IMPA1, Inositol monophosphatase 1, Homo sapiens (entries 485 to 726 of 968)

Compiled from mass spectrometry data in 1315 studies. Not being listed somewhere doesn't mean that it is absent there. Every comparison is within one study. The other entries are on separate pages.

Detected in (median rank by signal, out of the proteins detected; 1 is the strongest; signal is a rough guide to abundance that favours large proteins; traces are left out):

• umbilical vein endothelial cells | no. 1800 of 5600 (4 studies, 1500 to 2600)
• oral squamous cell carcinoma | no. 1700 of 4600 (1 study)
• brain microvascular endothelial cells | no. 1700 of 4900 (5 studies, 1500 to 1800)
• RPTEC/TERT1 cells | no. 1400 of 3300 (2 studies, 1400 to 1500)
• pelvis | no. 1800 of 5400 (1 study)
• ARPE-19 cells | no. 2000 of 6600 (2 studies, 1300 to 2700)
• skin tumor | no. 2000 of 6500 (1 study)
• HGEK-16 gingival keratinocytes | no. 1400 of 3100 (1 study)
• HEL92.1.7 cells | no. 1900 of 5800 (1 study)
• induced hepatocytes | no. 1900 of 5900 (1 study)
• Panc 10.05 cells | no. 1800 of 5500 (1 study)
• ovarian tumor | no. 2100 of 7300 (3 studies, 1900 to 2200)
• HGEK-16 gingival keratinocytes (Homo sapiens with Aggregatibacter aphrophilus) | no. 1400 of 3300 (1 study)
• astrocytes | no. 1600 of 4000 (3 studies, 1200 to 3400)
• A549-ACE2 cells (Homo sapiens with Severe acute respiratory syndrome coronavirus 2) | no. 1900 of 5700 (3 studies, 1300 to 2100)
• LN-229 cells | no. 1400 of 2900 (1 study)
• KBM-7 cells | no. 2200 of 7500 (1 study)
• HAP1 cells | no. 2100 of 7100 (10 studies, middle half 1600 to 2400)
• SET-2 cells | no. 1900 of 5900 (1 study)
• JHOC-5 cells | no. 2100 of 6900 (2 studies, 1200 to 3000)
• AMO-1 cells | no. 1800 of 5300 (1 study)
• U937 cells | no. 1900 of 5800 (5 studies, 1500 to 2500)
• Huh7 cells (Homo sapiens with Poliovirus) | no. 1100 of 1800 (1 study)
• fibroblastic foci | no. 1300 of 2700 (1 study)
• HEK293 Flp-In cells | no. 2400 of 8400 (1 study)
• coronary artery endothelial cells | no. 1800 of 4700 (3 studies, 830 to 1800)
• gastric tumor tissue | no. 990 of 1500 (1 study)
• NB4 cells | no. 1800 of 4900 (2 studies, 1500 to 2100)
• kidney endothelial cells | no. 2400 of 8500 (1 study)
• stem cell-derived cerebral organoids | no. 1900 of 5600 (1 study)
• HSB-2 cells | no. 1500 of 3300 (1 study)
• peripheral blood AML blasts | no. 1900 of 5500 (1 study)
• AsPC-1 cells | no. 1600 of 4000 (3 studies, 720 to 2400)
• A549-ACE2 cells | no. 1900 of 5700 (3 studies, 1600 to 2200)
• A549-ACE2 cells (Homo sapiens with Severe acute respiratory syndrome-related coronavirus) | no. 2000 of 5700 (1 study)
• Ishikawa cells | no. 1900 of 5400 (2 studies, 1400 to 2400)
• SUM159PT cells | no. 1900 of 5600 (5 studies, 1100 to 2600)
• appendix | no. 1200 of 2000 (1 study)
• dermal lymphatic endothelial cells | no. 1800 of 4600 (1 study)
• SNU-423 cells | no. 2100 of 6600 (1 study)
• Patu-T cells | no. 1400 of 2800 (1 study)
• embryoid bodies | no. 2200 of 7200 (1 study)
• exocrine pancreas parenchyma | no. 2000 of 5900 (1 study)
• LM2 cells | no. 2200 of 7400 (1 study)
• olfactory neuroepithelial cells | no. 1400 of 2900 (1 study)
• HaCaT cells | no. 2200 of 7100 (4 studies, 1700 to 3400)
• occipital artery | no. 1700 of 4200 (1 study)
• HMy2.C1R cells | no. 2300 of 7700 (1 study)
• metastatic pancreatic ductal adenocarcinoma tumor | no. 2200 of 7000 (1 study)
• HMEC-1 cells | no. 1500 of 3300 (1 study)
• DKFZ-BT66 cells | no. 2000 of 5700 (1 study)
• pluripotent stem cell-derived neurons | no. 1700 of 4100 (1 study)
• HPAF-II cells | no. 1400 of 2700 (3 studies, 580 to 1700)
• SW1990 cells | no. 2200 of 7000 (1 study)
• OVSAHO cells | no. 1900 of 5000 (1 study)
• pancreatic cancer cells | no. 2200 of 7000 (2 studies, 1600 to 2900)
• bone marrow stromal stem cells | no. 1600 of 3700 (1 study)
• cytotrophoblast progenitor cells | no. 1400 of 2900 (1 study)
• PEER cells | no. 1600 of 3400 (1 study)
• prostate cancer cells | no. 2400 of 8400 (2 studies, 1300 to 3600)
• granulosa cells | no. 1800 of 4600 (3 studies, 1200 to 3200)
• P12-ICHIKAWA cells | no. 1500 of 3300 (1 study)
• H1944 cells | no. 1400 of 2700 (1 study)
• Huh7 xenograft tumor (Homo sapiens with Mus musculus) | no. 1800 of 4400 (1 study)
• BT-474 cells | no. 2100 of 5800 (4 studies, 1500 to 2600)
• NCH82 cells | no. 1400 of 2600 (1 study)
• choroid plexus organoids | no. 2100 of 6300 (1 study)
• neural stem cell spheroids | no. 1400 of 2600 (1 study)
• aortic endothelial cells | no. 2100 of 6100 (2 studies, 1900 to 2300)
• HFFF2 cells | no. 2200 of 6700 (1 study)
• pancreas | no. 1400 of 2600 (5 studies, 990 to 1800)
• RCC4 cells | no. 2100 of 6300 (1 study)
• cultured breast cell line | no. 2300 of 6900 (1 study)
• ML-2 cells | no. 2100 of 5800 (1 study)
• H226 cells | no. 1500 of 3100 (1 study)
• bone marrow mesenchymal stromal cells | no. 1900 of 4800 (2 studies, 1800 to 2000)
• HL-60 cells | no. 1900 of 4600 (6 studies, 720 to 2700)
• ovary | no. 1600 of 3600 (2 studies, 1500 to 1800)
• kidney | no. 1600 of 3600 (6 studies, 1200 to 2500)
• intestinal epithelial cell monolayers | no. 2000 of 5500 (1 study)
• IMR-90 cells | no. 2400 of 7500 (1 study)
• pelvis bone marrow | no. 2000 of 5500 (1 study)
• gastric cancer cell lines | no. 2400 of 7500 (1 study)
• LUHMES cells | no. 1900 of 4700 (2 studies, 1400 to 2400)
• bone marrow leukemic blasts | no. 1300 of 2200 (1 study)
• HK-2 cells | no. 1900 of 4600 (2 studies, 560 to 3200)
• skin fibroblasts | no. 1700 of 3900 (8 studies, middle half 1600 to 2000)
• dermal microvascular endothelial cells | no. 2300 of 6700 (2 studies, 1300 to 3200)
• gastric tumor tissue immune cells | no. 1100 of 1600 (1 study)
• craniopharyngioma | no. 1700 of 3600 (1 study)
• OKF6/TERT1 cells | no. 1800 of 4100 (1 study)
• PNT1A cells | no. 2000 of 5300 (1 study)
• H1792 cells | no. 1500 of 2900 (1 study)
• adrenal medulla | no. 1400 of 2400 (1 study)
• pancreatic stroma | no. 2100 of 5300 (1 study)
• SK-HEP-1 cells | no. 1700 of 3600 (1 study)
• B-ALL cells | no. 1200 of 1800 (1 study)
• cortical plate | no. 1400 of 2600 (1 study)
• Caco-2 cells | no. 2200 of 6000 (4 studies, 1200 to 3200)
• skull bone marrow | no. 1900 of 4300 (1 study)
• 143B cells | no. 1900 of 4500 (1 study)
• glioma stem cells | no. 2600 of 8500 (2 studies)
• T-REx-293 cells | no. 2400 of 7100 (2 studies)
• Huh-7 Lunet cells | no. 1500 of 2700 (1 study)
• UM-UC-3 cells | no. 1800 of 4100 (2 studies, 1800 to 1900)
• Ewing sarcoma xenograft tumors (Homo sapiens with Mus musculus) | no. 2100 of 5600 (1 study)
• organotypic epidermis | no. 2300 of 6700 (1 study)
• cortical neurons | no. 1300 of 2200 (1 study)
• KM12L4a cells | no. 2200 of 5600 (1 study)
• HPB-ALL cells | no. 1600 of 3200 (1 study)
• A431 cells | no. 2300 of 6200 (4 studies, 1300 to 4900)
• transplanted colon organoids | no. 2000 of 4700 (1 study)
• Hs 766T cells | no. 1400 of 2400 (2 studies)
• thyroid | no. 1300 of 1900 (1 study)
• liver spheroids | no. 2200 of 5900 (1 study)
• HCT-15 cells | no. 2200 of 5900 (2 studies, 2200 to 2300)
• visceral adipose tissue | no. 1400 of 2500 (1 study)
• HepAD38 cells | no. 1900 of 4400 (1 study)
• lung microvascular endothelial cells | no. 2000 of 4600 (1 study)
• Purkinje cells | no. 1700 of 3400 (1 study)
• breast tumor | no. 1900 of 4400 (6 studies, 810 to 3000)
• SCC13 cells | no. 1900 of 4400 (1 study)
• Calu-3 cells (Homo sapiens with Severe acute respiratory syndrome coronavirus 2) | no. 2500 of 7400 (3 studies, 2500 to 3500)
• kidney cortex | no. 1600 of 3100 (3 studies, 590 to 1700)
• endothelial cells | no. 1900 of 4300 (1 study)
• sensorimotor cortex | no. 1700 of 3200 (1 study)
• NCI-H23 cells | no. 2300 of 6100 (2 studies, 1700 to 2900)
• Ewing sarcoma cells | no. 2500 of 7300 (1 study)
• SNU-C5 cells (Homo sapiens with Escherichia coli) | no. 2800 of 9100 (1 study)
• bone marrow mesenchymal progenitor cells | no. 1700 of 3500 (1 study)
• epithelium overlying fibroblastic foci | no. 1500 of 2500 (1 study)
• bronchial epithelial cells | no. 2000 of 4600 (2 studies, 1600 to 2400)
• podocytes | no. 1600 of 2900 (1 study)
• iPS cells | no. 2000 of 4300 (3 studies, 1400 to 2100)
• HK-2 cells (Homo sapiens with Severe acute respiratory syndrome coronavirus 2) | no. 2000 of 4300 (1 study)
• metastatic tumor | no. 1400 of 2100 (1 study)
• circulating osteoprogenitor cells | no. 1600 of 2900 (1 study)
• monocytes | no. 1600 of 3000 (3 studies, 1200 to 1900)
• EBC-1 cells | no. 2500 of 7100 (1 study)
• hepatic progenitor cells | no. 1700 of 3400 (1 study)
• muscle-tendon tissue | no. 1600 of 3000 (1 study)
• blood | no. 1700 of 3400 (1 study)
• A673 cells | no. 2300 of 5900 (2 studies, 1600 to 3000)
• HepG2 cells | no. 2300 of 6000 (20 studies, middle half 1900 to 2600)
• epidermis of skin equivalent | no. 1800 of 3700 (1 study)
• HPAC cells | no. 1900 of 4100 (2 studies, 1400 to 2400)
• iPSC-derived podocytes | no. 1800 of 3400 (1 study)
• MM.1S cells | no. 2300 of 5600 (8 studies, middle half 1800 to 2600)
• N/TERT keratinocytes | no. 2100 of 4700 (1 study)
• kidney tubular epithelial cells | no. 2900 of 9200 (1 study)
• ovarian carcinoma | no. 2000 of 4400 (1 study)
• urine | no. 1400 of 2000 (1 study)
• SUIT-2 cells | no. 1500 of 2300 (2 studies, 1300 to 1600)
• iPSC-derived cardiac cells | no. 2500 of 6800 (1 study)
• BLM cells | no. 2700 of 7700 (1 study)
• RD cells | no. 2700 of 7700 (2 studies, 2200 to 3200)
• KARPAS-45 cells | no. 1800 of 3400 (1 study)
• carotid atherosclerotic plaque | no. 1700 of 3000 (2 studies, 1100 to 2300)
• ALL-SIL cells | no. 1800 of 3300 (1 study)
• skeletal muscle myotubes | no. 1800 of 3400 (2 studies)
• SNU-C5 cells | no. 2700 of 8000 (1 study)
• Hs 578T cells | no. 2300 of 5600 (2 studies, 2000 to 2600)
• lentoid bodies | no. 2900 of 8700 (1 study)
• T47D cells | no. 2100 of 4800 (7 studies, 1900 to 3100)
• SiHa cells (Homo sapiens with Human papillomavirus type 16) | no. 1900 of 3900 (1 study)
• foreskin fibroblasts | no. 1700 of 3000 (3 studies, 1500 to 2200)
• SUP-T1 cells | no. 1600 of 2700 (2 studies)
• lymph node | no. 1400 of 2000 (1 study)
• AGS cells | no. 2300 of 5300 (3 studies, 2100 to 2300)
• head and neck squamous cell carcinoma tumor | no. 3000 of 9200 (1 study)
• melanoma tumor | no. 1600 of 2700 (1 study)
• middle temporal gyrus | no. 1800 of 3200 (1 study)
• SW480 and SW620 cells | no. 1900 of 3700 (1 study)
• AC16 cells (Homo sapiens with Severe acute respiratory syndrome coronavirus 2) | no. 2100 of 4400 (1 study)
• hepatocyte spheroids | no. 1800 of 3200 (3 studies, 1700 to 2000)
• SK-N-SH cells (Homo sapiens with Japanese encephalitis virus) | no. 1800 of 3200 (1 study)
• liver sinusoidal endothelial cells | no. 2600 of 6800 (1 study)
• KYSE-270 cells | no. 2900 of 8300 (1 study)
• kidney tubulointerstitium | no. 2600 of 6800 (1 study)
• MUTZ-3 cells | no. 2100 of 4200 (1 study)
• PEO1 cells | no. 2500 of 6300 (1 study)
• alveolar type 2 epithelial cells | no. 1600 of 2600 (1 study)
• SaOS-2 cells | no. 2400 of 5400 (2 studies, 1600 to 3100)
• C3A cells | no. 1900 of 3400 (1 study)
• 1BR3-hTERT cells | no. 2800 of 7400 (1 study)
• low-grade serous ovarian carcinoma cell lines | no. 2400 of 5500 (1 study)
• SK-N-SH cells (Homo sapiens with West Nile virus) | no. 1800 of 3200 (1 study)
• DLD-1 cells | no. 2200 of 4600 (7 studies, 1000 to 2600)
• MCF-7 cells | no. 2600 of 6600 (16 studies, middle half 2500 to 3400)
• SW48 cells | no. 1900 of 3400 (1 study)
• bronchial epithelial cells (Homo sapiens with Severe acute respiratory syndrome coronavirus 2) | no. 2400 of 5400 (1 study)
• A431/CCKBR cells | no. 1900 of 3500 (1 study)
• MDA-MB-468 cells | no. 2600 of 6200 (4 studies, 2400 to 3600)
• nasal mucosa | no. 2100 of 4000 (1 study)
• NCI-H1650 cells | no. 1900 of 3300 (1 study)
• CD34+ bone marrow cells | no. 2100 of 4100 (1 study)
• HD-MB03 cells | no. 2200 of 4300 (2 studies, 1700 to 2700)
• colon organoids | no. 1900 of 3300 (3 studies, 870 to 3800)
• kidney organoids | no. 2000 of 3800 (2 studies, 1500 to 2600)
• NCI-H838 cells | no. 1900 of 3100 (1 study)
• JeKo-1 cells | no. 2500 of 5500 (1 study)
• neuroblastoma cells | no. 1700 of 2700 (2 studies, 1100 to 2300)
• 2102Ep cells | no. 1900 of 3200 (1 study)
• CHLA-266 cells | no. 1700 of 2700 (1 study)
• SK-N-SH cells | no. 1900 of 3300 (1 study)
• ventricular zone | no. 1700 of 2600 (1 study)
• Huh7 cells (Homo sapiens with SARS coronavirus) | no. 2700 of 6500 (1 study)
• EOL-1 cells | no. 2600 of 5900 (1 study)
• HFFF2 cells (Homo sapiens with Human betaherpesvirus 5) | no. 2800 of 6800 (1 study)
• cancer cell lines | no. 2800 of 6900 (2 studies, 2700 to 2900)
• tumor pericytes | no. 2500 of 5600 (1 study)
• vertebra bone marrow | no. 2500 of 5400 (1 study)
• NCI-H929 cells | no. 3100 of 8500 (1 study)
• MCF7 and T47D cells | no. 2900 of 7400 (1 study)
• Huh7 cells (Homo sapiens with MERS coronavirus) | no. 2800 of 6900 (1 study)
• NCI-H1975 cells | no. 2500 of 5500 (2 studies, 1800 to 3300)
• MIA PaCa-2 cells | no. 2700 of 6100 (9 studies, middle half 2200 to 3000)
• VL-17A cells | no. 2700 of 6100 (1 study)
• liver | no. 2400 of 4800 (16 studies, middle half 2000 to 2600)
• iPSC-derived cardiomyocyte differentiation culture | no. 2300 of 4400 (1 study)
• urothelial cells | no. 3000 of 7500 (1 study)
• SEM cells | no. 3100 of 8100 (1 study)
• bronchial epithelial cells (Homo sapiens with Severe acute respiratory syndrome-related coronavirus) | no. 2600 of 5400 (1 study)
• acute myeloid leukemia cells | no. 2300 of 4300 (1 study)
• iPSC-derived endothelial cells | no. 2900 of 6700 (1 study)
• CCRF-CEM cells | no. 2200 of 3600 (1 study)
• MO3.13 cells | no. 2000 of 3200 (1 study)
• meibomian gland carcinoma cells | no. 2200 of 3800 (1 study)
• TEX cells | no. 3000 of 6800 (1 study)
• hepatocyte-like cells | no. 2100 of 3300 (1 study)
• enteroids | no. 2900 of 6300 (1 study)
• monocytes (Homo sapiens with Zika virus) | no. 1900 of 2800 (1 study)
• Tig120 fibroblasts | no. 2200 of 3500 (1 study)
• urothelial cells (Homo sapiens with BK polyomavirus) | no. 3200 of 7500 (1 study)
• HFF-1 cells (Homo sapiens with Human betaherpesvirus 5) | no. 2600 of 5100 (1 study)
• KGN cells | no. 2500 of 4600 (2 studies)
• fibroblasts (Homo sapiens with Human betaherpesvirus 5) | no. 3100 of 6900 (1 study)
• fibroblasts (Homo sapiens with human cytomegalovirus) | no. 3000 of 6600 (1 study)
• internal thoracic artery endothelial cells | no. 2000 of 3000 (1 study)
• renal proximal tubular epithelial cells | no. 3200 of 7500 (1 study)
• temporal artery | no. 2400 of 4200 (1 study)
• glioblastoma stem cells | no. 2200 of 3400 (1 study)